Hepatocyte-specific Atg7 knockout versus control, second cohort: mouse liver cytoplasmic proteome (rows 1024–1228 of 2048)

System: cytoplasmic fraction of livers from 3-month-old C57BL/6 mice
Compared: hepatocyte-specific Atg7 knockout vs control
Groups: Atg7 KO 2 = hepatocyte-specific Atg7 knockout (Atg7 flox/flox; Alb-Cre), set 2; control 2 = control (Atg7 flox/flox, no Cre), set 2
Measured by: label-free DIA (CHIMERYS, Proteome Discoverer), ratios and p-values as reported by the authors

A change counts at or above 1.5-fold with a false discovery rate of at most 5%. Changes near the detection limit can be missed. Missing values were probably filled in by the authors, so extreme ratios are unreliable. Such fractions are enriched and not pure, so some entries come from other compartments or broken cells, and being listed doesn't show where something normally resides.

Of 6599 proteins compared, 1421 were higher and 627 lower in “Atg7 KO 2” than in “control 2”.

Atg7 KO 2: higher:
Symbol	Accession	Protein name	Fold
Abcc1	O35379	Multidrug resistance-associated protein 1	3.5×
Itga6	Q61739	Integrin alpha-6	3.5×
Dctpp1	Q9QY93	dCTP pyrophosphatase 1	3.5×
Ilvbl	Q8BU33	2-hydroxyacyl-CoA lyase 2	3.5×
Uckl1	Q91YL3	Uridine-cytidine kinase-like 1	3.5×
Armc8	Q9DBR3	Armadillo repeat-containing protein 8	3.5×
Cbl	P22682	E3 ubiquitin-protein ligase CBL	3.5×
Cdc42ep4	Q9JM96	Cdc42 effector protein 4	3.5×
Inpp5d	Q9ES52	Phosphatidylinositol 3,4,5-trisphosphate 5-phosphatase 1	3.5×
Cisd2	Q9CQB5	CDGSH iron-sulfur domain-containing protein 2	3.5×
Sdcbp	O08992	Syntenin-1	3.5×
Agrn	A2ASQ1	Agrin	3.5×
Uba7	Q9DBK7	Ubiquitin-like modifier-activating enzyme 7	3.5×
Ric1	Q69ZJ7	Guanine nucleotide exchange factor subunit RIC1	3.5×
Clip2	Q9Z0H8	CAP-Gly domain-containing linker protein 2	3.5×
Dipk1a	Q9D6I7	Divergent protein kinase domain 1A	3.5×
Ces2e	Q8BK48	Pyrethroid hydrolase Ces2e	3.5×
Acox3	Q9EPL9	Peroxisomal acyl-coenzyme A oxidase 3	3.5×
Ube2o	Q6ZPJ3	(E3-independent) E2 ubiquitin-conjugating enzyme UBE2O	3.4×
Pik3ap1	Q9EQ32	Phosphoinositide 3-kinase adapter protein 1	3.4×
Cdc42bpg	Q80UW5	Serine/threonine-protein kinase MRCK gamma	3.4×
Pir	Q9D711	Pirin	3.4×
Pi4k2b	Q8CBQ5	Phosphatidylinositol 4-kinase type 2-beta	3.4×
Adpgk	Q8VDL4	ADP-dependent glucokinase	3.4×
Arhgap1	Q5FWK3	Rho GTPase-activating protein 1	3.4×
Mgat5	Q8R4G6	Alpha-1,6-mannosylglycoprotein 6-beta-N-acetylglucosaminyltransferase A	3.4×
Niban1	Q3UW53	Protein Niban 1	3.4×
Dnajb9	Q9QYI6	DnaJ homolog subfamily B member 9	3.4×
Cd2ap	Q9JLQ0	CD2-associated protein	3.4×
Bin2	D3Z6Q9	Bridging integrator 2	3.4×
Anxa4	P97429	Annexin A4	3.4×
Ntan1	Q64311	Protein N-terminal asparagine amidohydrolase	3.4×
C1qc	Q02105	Complement C1q subcomponent subunit C	3.4×
Elp3	Q9CZX0	Elongator complex protein 3	3.4×
Ciapin1	Q8WTY4	Anamorsin	3.4×
Cast	P51125	Calpastatin	3.4×
Hgh1	Q8C3I8	Protein HGH1 homolog	3.4×
Fkbp10	Q61576	Peptidyl-prolyl cis-trans isomerase FKBP10	3.3×
Csrp1	P97315	Cysteine and glycine-rich protein 1	3.3×
Pgs1	Q8BHF7	CDP-diacylglycerol--glycerol-3-phosphate 3-phosphatidyltransferase, mitochondrial	3.3×
Pigs	Q6PD26	GPI-anchor transamidase component PIGS	3.3×
Colgalt1	Q8K297	Procollagen galactosyltransferase 1	3.3×
Cyrib	Q921M7	CYFIP-related Rac1 interactor B	3.3×
Luzp1	Q8R4U7	Leucine zipper protein 1	3.3×
Stat1	P42225	Signal transducer and activator of transcription 1	3.3×
Cep170	Q6A065	Centrosomal protein of 170 kDa	3.3×
Arhgef5	E9Q7D5	Rho guanine nucleotide exchange factor 5	3.3×
Jmy	Q9QXM1	Junction-mediating and -regulatory protein	3.3×
Inppl1	Q6P549	Phosphatidylinositol 3,4,5-trisphosphate 5-phosphatase 2	3.3×
Prpf8	Q99PV0	Pre-mRNA-processing-splicing factor 8	3.3×
Ap5z1	Q3U829	AP-5 complex subunit zeta-1	3.3×
Prkacb	P68181	cAMP-dependent protein kinase catalytic subunit beta	3.3×
Hacd2	Q9D3B1	Very-long-chain (3R)-3-hydroxyacyl-CoA dehydratase 2	3.3×
Sdf2	Q9DCT5	Stromal cell-derived factor 2	3.3×
Reep5	Q60870	Receptor expression-enhancing protein 5	3.3×
Anapc4	Q91W96	Anaphase-promoting complex subunit 4	3.3×
Kif16b	B1AVY7	Kinesin-like protein KIF16B	3.3×
Nub1	P54729	NEDD8 ultimate buster 1	3.3×
Znrf2	Q71FD5	E3 ubiquitin-protein ligase ZNRF2	3.3×
Ehd4	Q9EQP2	EH domain-containing protein 4	3.3×
Ubqln4	Q99NB8	Ubiquilin-4	3.3×
Erap1	Q9EQH2	Endoplasmic reticulum aminopeptidase 1	3.3×
S100a9	P31725	Protein S100-A9	3.3×
Bloc1s5	Q8R015	Biogenesis of lysosome-related organelles complex 1 subunit 5	3.3×
Tyw5	A2RSX7	tRNA wybutosine-synthesizing protein 5	3.3×
S100a10	P08207	Protein S100-A10	3.3×
Hacd3	Q8K2C9	Very-long-chain (3R)-3-hydroxyacyl-CoA dehydratase 3	3.3×
Q6PIU9	Q6PIU9	Uncharacterized protein FLJ45252 homolog	3.3×
Eml1	Q05BC3	Echinoderm microtubule-associated protein-like 1	3.3×
Elapor1	A2AFS3	Endosome/lysosome-associated apoptosis and autophagy regulator 1	3.2×
Rnf31	Q924T7	E3 ubiquitin-protein ligase RNF31	3.2×
Pgrmc2	Q80UU9	Membrane-associated progesterone receptor component 2	3.2×
Mrfap1	Q9CQL7	MORF4 family-associated protein 1	3.2×
Rac2	Q05144	Ras-related C3 botulinum toxin substrate 2	3.2×
Nagk	Q9QZ08	N-acetyl-D-glucosamine kinase	3.2×
Adgre5	Q9Z0M6	Adhesion G protein-coupled receptor E5	3.2×
Msrb3	Q8BU85	Methionine-R-sulfoxide reductase B3, mitochondrial	3.2×
Pycard	Q9EPB4	Apoptosis-associated speck-like protein containing a CARD	3.2×
Mapre3	Q6PER3	Microtubule-associated protein RP/EB family member 3	3.2×
Kctd21	Q3URF8	BTB/POZ domain-containing protein KCTD21	3.2×
Fkbp9	Q9Z247	Peptidyl-prolyl cis-trans isomerase FKBP9	3.2×
Arhgdib	Q61599	Rho GDP-dissociation inhibitor 2	3.2×
Anxa3	O35639	Annexin A3	3.2×
Chmp2b	Q8BJF9	Charged multivesicular body protein 2b	3.2×
Kif3a	P28741	Kinesin-like protein KIF3A	3.2×
Chmp7	Q8R1T1	Charged multivesicular body protein 7	3.2×
Slc35d2	Q762D5	Nucleotide sugar transporter SLC35D2	3.2×
Fcgr4	A0A0B4J1G0	Low affinity immunoglobulin gamma Fc region receptor III-A	3.2×
Pigb	Q9JJQ0	GPI alpha-1,2-mannosyltransferase 3	3.2×
Erp29	P57759	Endoplasmic reticulum resident protein 29	3.2×
Vma21	Q78T54	Vacuolar ATPase assembly integral membrane protein Vma21	3.2×
Abhd12	Q99LR1	Lysophosphatidylserine lipase ABHD12	3.2×
Camlg	P49070	Guided entry of tail-anchored proteins factor CAMLG	3.1×
Rce1	P57791	CAAX prenyl protease 2	3.1×
Thop1	Q8C1A5	Thimet oligopeptidase	3.1×
Scamp2	Q9ERN0	Secretory carrier-associated membrane protein 2	3.1×
Cdk4	P30285	Cyclin-dependent kinase 4	3.1×
Serpina7	P61939	Thyroxine-binding globulin	3.1×
Gmpr	Q9DCZ1	GMP reductase 1	3.1×
Aqp11	Q8BHH1	Aquaporin-11	3.1×
Nup93	Q8BJ71	Nuclear pore complex protein Nup93	3.1×
Rnaset2b	C0HKG6	Ribonuclease T2-B	3.1×

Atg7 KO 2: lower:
Gene	Accession	Protein	Fold
Tfam	P40630	Transcription factor A, mitochondrial	1.7×
Mrps21	P58059	Small ribosomal subunit protein bS21m	1.7×
Gna13	P27601	Guanine nucleotide-binding protein subunit alpha-13	1.7×
Sdhb	Q9CQA3	Succinate dehydrogenase [ubiquinone] iron-sulfur subunit, mitochondrial	1.6×
Rpl9	P51410	Large ribosomal subunit protein uL6	1.6×
Arsb	P50429	Arylsulfatase B	1.6×
Dock4	P59764	Dedicator of cytokinesis protein 4	1.6×
mt-Nd2	P03893	NADH-ubiquinone oxidoreductase chain 2	1.6×
Mrpl50	Q8VDT9	Large ribosomal subunit protein mL50	1.6×
Rpl6	P47911	Large ribosomal subunit protein eL6	1.6×
Rpl17	Q9CPR4	Large ribosomal subunit protein uL22	1.6×
Rpl27	P61358	Large ribosomal subunit protein eL27	1.6×
Rpl5	P47962	Large ribosomal subunit protein uL18	1.6×
Gltpd2	Q8K0R6	Glycolipid transfer protein domain-containing protein 2	1.6×
Decr1	Q9CQ62	2,4-dienoyl-CoA reductase [(3E)-enoyl-CoA-producing], mitochondrial	1.6×
Fahd1	Q8R0F8	Oxaloacetate tautomerase FAHD1, mitochondrial	1.6×
Rpl35a	O55142	Large ribosomal subunit protein eL33	1.6×
Septin9	Q80UG5	Septin-9	1.6×
Tdo2	P48776	Tryptophan 2,3-dioxygenase	1.6×
Cpq	Q9WVJ3	Carboxypeptidase Q	1.6×
Pygl	Q9ET01	Glycogen phosphorylase, liver form	1.6×
Ndufb6	Q3UIU2	NADH dehydrogenase [ubiquinone] 1 beta subcomplex subunit 6	1.6×
Isca1	Q9D924	Iron-sulfur cluster assembly 1 homolog, mitochondrial	1.6×
Naa16	Q9DBB4	N-alpha-acetyltransferase 16, NatA auxiliary subunit	1.6×
Acsm3	Q3UNX5	Acyl-coenzyme A synthetase ACSM3, mitochondrial	1.6×
Mrpl41	Q9CQN7	Large ribosomal subunit protein mL41	1.6×
Atp1b1	P14094	Sodium/potassium-transporting ATPase subunit beta-1	1.6×
Mtnd5	P03921	NADH-ubiquinone oxidoreductase chain 5	1.6×
Deptor	Q570Y9	DEP domain-containing mTOR-interacting protein	1.6×
Rpl36	P47964	Large ribosomal subunit protein eL36	1.6×
Hmgcs1	Q8JZK9	Hydroxymethylglutaryl-CoA synthase, cytoplasmic	1.6×
Acsm1	Q91VA0	Acyl-coenzyme A synthetase ACSM1, mitochondrial	1.6×
Gda	Q9R111	Guanine deaminase	1.6×
Ndufb5	Q9CQH3	NADH dehydrogenase [ubiquinone] 1 beta subcomplex subunit 5, mitochondrial	1.6×
Rplp2	P99027	Large ribosomal subunit protein P2	1.6×
Ndufa6	Q9CQZ5	NADH dehydrogenase [ubiquinone] 1 alpha subcomplex subunit 6	1.6×
Mrps10	Q80ZK0	Small ribosomal subunit protein uS10m	1.6×
Hadha	Q8BMS1	Trifunctional enzyme subunit alpha, mitochondrial	1.6×
Epn1	Q80VP1	Epsin-1	1.6×
Rpl3	P27659	Large ribosomal subunit protein uL3	1.6×
Arpc1a	Q9R0Q6	Actin-related protein 2/3 complex subunit 1A	1.6×
Gcsh	Q91WK5	Glycine cleavage system H protein, mitochondrial	1.6×
Grb7	Q03160	Growth factor receptor-bound protein 7	1.6×
Rpl4	Q9D8E6	Large ribosomal subunit protein uL4	1.6×
Hras	Q61411	GTPase HRas	1.6×
Fggy	A2AJL3	FGGY carbohydrate kinase domain-containing protein	1.6×
Surf1	P09925	Surfeit locus protein 1	1.6×
Rpl32	P62911	Large ribosomal subunit protein eL32	1.6×
Ndufc2	Q9CQ54	NADH dehydrogenase [ubiquinone] 1 subunit C2	1.6×
Lactb2	Q99KR3	Endoribonuclease LACTB2	1.6×
Aars1	Q8BGQ7	Alanine--tRNA ligase, cytoplasmic	1.6×
Lrrc59	Q922Q8	Leucine-rich repeat-containing protein 59	1.6×
Txn2	P97493	Thioredoxin, mitochondrial	1.6×
Acadm	P45952	Medium-chain specific acyl-CoA dehydrogenase, mitochondrial	1.6×
Cluh	Q5SW19	Clustered mitochondria protein homolog	1.6×
Mrpl38	Q8K2M0	Large ribosomal subunit protein mL38	1.6×
Memo1	Q91VH6	Protein MEMO1	1.6×
Rpl14	Q9CR57	Large ribosomal subunit protein eL14	1.6×
Mrps14	Q9CR88	Small ribosomal subunit protein uS14m	1.6×
Caprin1	Q60865	Caprin-1	1.6×
Ndufb7	Q9CR61	NADH dehydrogenase [ubiquinone] 1 beta subcomplex subunit 7	1.6×
Mrpl22	Q8BU88	Large ribosomal subunit protein uL22m	1.6×
Uqcc2	Q9CQY6	Ubiquinol-cytochrome c reductase complex assembly factor 2	1.6×
Fdx1	P46656	Adrenodoxin, mitochondrial	1.6×
Romo1	P60603	Reactive oxygen species modulator 1	1.6×
Mrpl40	Q9Z2Q5	Large ribosomal subunit protein mL40	1.6×
Ostc	Q78XF5	Oligosaccharyltransferase complex subunit OSTC	1.6×
Sntb1	Q99L88	Beta-1-syntrophin	1.6×
Gatd3	Q9D172	Glutamine amidotransferase-like class 1 domain-containing protein 3, mitochondrial	1.6×
Rpl31	P62900	Large ribosomal subunit protein eL31	1.6×
Hint2	Q9D0S9	Adenosine 5'-monophosphoramidase HINT2	1.6×
Srp68	Q8BMA6	Signal recognition particle subunit SRP68	1.6×
Gckr	Q91X44	Glucokinase regulatory protein	1.6×
Sdha	Q8K2B3	Succinate dehydrogenase [ubiquinone] flavoprotein subunit, mitochondrial	1.6×
Aldh5a1	Q8BWF0	Succinate-semialdehyde dehydrogenase, mitochondrial	1.6×
Dhdh	Q9DBB8	Trans-1,2-dihydrobenzene-1,2-diol dehydrogenase	1.6×
Rpl13a	P19253	Large ribosomal subunit protein uL13	1.6×
Rpl7a	P12970	Large ribosomal subunit protein eL8	1.6×
Glyat	Q91XE0	Glycine N-acyltransferase	1.6×
Rps18	P62270	Small ribosomal subunit protein uS13	1.6×
Pbld2	Q9CXN7	Phenazine biosynthesis-like domain-containing protein 2	1.6×
Rpl22	P67984	Large ribosomal subunit protein eL22	1.6×
Mtnd1	P03888	NADH-ubiquinone oxidoreductase chain 1	1.6×
Cyp4f14	Q9EP75	Leukotriene-B4 omega-hydroxylase 3	1.6×
Gpt	Q8QZR5	Alanine aminotransferase 1	1.6×
Rab17	P35292	Ras-related protein Rab-17	1.6×
Slc25a23	Q6GQS1	Mitochondrial adenyl nucleotide antiporter SLC25A23	1.5×
Rpl12	P35979	Large ribosomal subunit protein uL11	1.5×
Acot7	Q91V12	Cytosolic acyl coenzyme A thioester hydrolase	1.5×
Septin7	O55131	Septin-7	1.5×
Mrpl58	Q8R035	Large ribosomal subunit protein mL62	1.5×
Mrpl13	Q9D1P0	Large ribosomal subunit protein uL13m	1.5×
Sucla2	Q9Z2I9	Succinate--CoA ligase [ADP-forming] subunit beta, mitochondrial	1.5×
Pah	P16331	Phenylalanine-4-hydroxylase	1.5×
Arf6	P62331	ADP-ribosylation factor 6	1.5×
Hoga1	Q9DCU9	4-hydroxy-2-oxoglutarate aldolase, mitochondrial	1.5×
Rpl11	Q9CXW4	Large ribosomal subunit protein uL5	1.5×
Ndufa8	Q9DCJ5	NADH dehydrogenase [ubiquinone] 1 alpha subcomplex subunit 8	1.5×
Rpl27a	P14115	Large ribosomal subunit protein uL15	1.5×
Msrb2	Q78J03	Methionine-R-sulfoxide reductase B2, mitochondrial	1.5×
Mrpl1	Q99N96	Large ribosomal subunit protein uL1m	1.5×
Rpl30	P62889	Large ribosomal subunit protein eL30	1.5×
Fads2	Q9Z0R9	Acyl-CoA 6-desaturase	1.5×